Staphylococcus aureus SAUSA300_0992 – Putative lipoprotein

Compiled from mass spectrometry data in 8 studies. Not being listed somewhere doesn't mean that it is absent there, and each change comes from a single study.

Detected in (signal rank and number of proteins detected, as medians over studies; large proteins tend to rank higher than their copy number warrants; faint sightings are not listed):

* cultured cells [#460 of 1400 (6 studies, 230 to 830)]

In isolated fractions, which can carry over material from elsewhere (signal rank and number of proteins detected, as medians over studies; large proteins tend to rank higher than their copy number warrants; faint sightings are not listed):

* cultured cells, culture medium [#150 of 950 (2 studies, 74 to 230)]

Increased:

* Staphylococcus aureus USA300 LAC wild-type cells grown in TSB | 500 µM 2,2-dipyridyl (6 h) vs untreated | 1.6x (n=3)

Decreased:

* secreted proteins from Staphylococcus aureus USA300 LAC cultures grown in TSB | 16 h vs 3 h of growth | 1.5x (n=4)

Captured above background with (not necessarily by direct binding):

* probe-labelled proteins enriched from live Staphylococcus aureus USA300 TnpdxS cells | PL10 probe enrichment vs DMSO | 2.1x (n=3)